Thioredoxin-like protein 2 (PF3D7_0925500) in Plasmodium falciparum [C0H561]

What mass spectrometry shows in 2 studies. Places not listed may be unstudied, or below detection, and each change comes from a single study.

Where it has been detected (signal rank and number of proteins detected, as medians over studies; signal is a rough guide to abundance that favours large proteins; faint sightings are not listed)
* cultured cells — #1100 of 4100 (1 study)
* asexual blood stage (Plasmodium falciparum with Homo sapiens) — #1600 of 5900 (1 study)
* gametocytes — #1900 of 4300 (1 study)